## NP_001231313.1 – alpha-soluble NSF attachment protein in Sus scrofa

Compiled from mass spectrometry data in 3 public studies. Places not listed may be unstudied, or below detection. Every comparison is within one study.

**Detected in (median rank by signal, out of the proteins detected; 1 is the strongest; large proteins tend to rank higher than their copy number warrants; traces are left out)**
• muscle satellite cells; rank 720 of 2700 (1 study)
• heart; rank 760 of 1700 (1 study)
• skeletal muscle (thigh); rank 860 of 1700 (1 study)
• skeletal muscle (upper arm); rank 930 of 1600 (1 study)
• skeletal muscle; rank 1000 of 1800 (2 studies, 900 to 1100)